Title: Clostridioides difficile etfB3 (Electron transfer flavoprotein small subunit) [Q18AQ6]

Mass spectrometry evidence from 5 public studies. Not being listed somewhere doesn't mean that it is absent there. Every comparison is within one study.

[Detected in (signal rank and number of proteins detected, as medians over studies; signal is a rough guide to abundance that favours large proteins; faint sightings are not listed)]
• cultured cells (Clostridioides difficile with Agathobacter rectalis)  no. 62 of 1700 (1 study)
• cultured cells  no. 120 of 1600 (3 studies, 58 to 160)

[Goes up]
• co-culture with Bifidobacterium longum (separated by transwell membrane, 10 h) vs monoculture, in Clostridioides difficile ATCC 9689 cells grown in RCM medium in a transwell bottom chamber: quantified only in co-culture (n=4)

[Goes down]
• spores vs vegetative cells, in spores of Clostridioides difficile 630 vs vegetative cells of Clostridioides difficile 630 grown in culture: 10× (n=3)